At4g09750, NAD(P)-binding Rossmann-fold superfamily protein in Arabidopsis thaliana

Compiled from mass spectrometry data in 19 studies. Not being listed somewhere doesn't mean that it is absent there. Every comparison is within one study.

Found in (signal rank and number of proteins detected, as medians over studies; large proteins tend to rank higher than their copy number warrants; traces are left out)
  root; no. 2000 of 7100 (4 studies, 1100 to 2200)
  seedling; no. 2600 of 5400 (5 studies, 2300 to 3600)
  cell suspension culture; no. 3200 of 4800 (1 study)
  seed; no. 4300 of 7800 (1 study)
  whole plant; no. 4100 of 6300 (3 studies, 1500 to 6800)

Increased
  pNHP1 line vs wild type — leaves of 28-day-old Arabidopsis thaliana plants — quantified only in pNHP1 (n=3)
  pNHP2 line vs wild type — leaves of 28-day-old Arabidopsis thaliana plants — quantified only in pNHP2 (n=3)
  gnat7 knockout vs wild type — rosette leaves of 7-week-old Arabidopsis thaliana Col-0 plants grown in short days — 1.5× (n=4)
  imbibed (48 h) vs after-ripened seeds, monosomal fraction — seeds of Arabidopsis thaliana accession Cvi-0 — 2.3× (n=3)
  24 h white light vs 0 h (etiolated) — whole seedlings of Arabidopsis thaliana Col-0 grown 3 days in the dark — 4.5× (n=3)
  48 h white light vs 0 h (etiolated) — whole seedlings of Arabidopsis thaliana Col-0 grown 3 days in the dark — 6.5× (n=3)
  72 h white light vs 0 h (etiolated) — whole seedlings of Arabidopsis thaliana Col-0 grown 3 days in the dark — 3.9× (n=3)
  96 h white light vs 0 h (etiolated) — whole seedlings of Arabidopsis thaliana Col-0 grown 3 days in the dark — 5.2× (n=3)
  150 mM NaCl for 2 days vs untreated, in Col-0 — seedlings of Arabidopsis thaliana Col-0 — 2× (n=3)
  snap33-1 mutant vs wild type — 12-day-old Arabidopsis thaliana seedlings — 1.6× (n=3)
  var1-1 mutant vs wild type, under cold stress at 12 °C — whole Arabidopsis thaliana plants — 5.9× (n=3)
  light-grown vs dark-grown — Arabidopsis thaliana cell suspension cultures — 2.9× (n=4)
  nitrogen starvation vs control with nitrogen — Arabidopsis thaliana Col-0 plants — quantified only in nitrogen starvation (n=4)
  nitrogen starvation vs control with nitrogen, in atg5 knockout — Arabidopsis thaliana plants — quantified only in atg5 N starvation (n=4)
  nitrogen starvation vs control with nitrogen, in atg7 knockout — Arabidopsis thaliana plants — 3.9× (n=4)